**FHA domain-containing protein FHA2 (FHA2), Arabidopsis thaliana**

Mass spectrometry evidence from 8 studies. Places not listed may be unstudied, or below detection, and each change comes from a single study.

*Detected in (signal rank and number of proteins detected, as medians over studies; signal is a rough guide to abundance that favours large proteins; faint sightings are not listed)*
- embryo: #450 of 1900 (1 study)
- root: #2400 of 7600 (3 studies, 1800 to 5400)
- seed: #3300 of 7800 (1 study)
- seedling: #4700 of 6800 (1 study)

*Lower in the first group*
- roots of 14-day-old Arabidopsis thaliana seedlings grown on MS Gelzan plates; proUBQ10::sfGFP-MfnG (OMY-producing) vs wild type: 1.8x (n=3)
- 8-day-old dark-grown seedlings of Arabidopsis thaliana; lon1-1 mutant vs wild type Col-0: 2.3x (n=3)

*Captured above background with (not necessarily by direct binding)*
- anti-GFP pull-downs from leaves of adult Arabidopsis thaliana plants inoculated with Pseudomonas syringae pv. tomato DC3000 hrcC-; YFP-RH3 pull-down vs untransformed control, Pst DC3000 hrcC- inoculated: quantified only in RH3 hrcC- (n=3)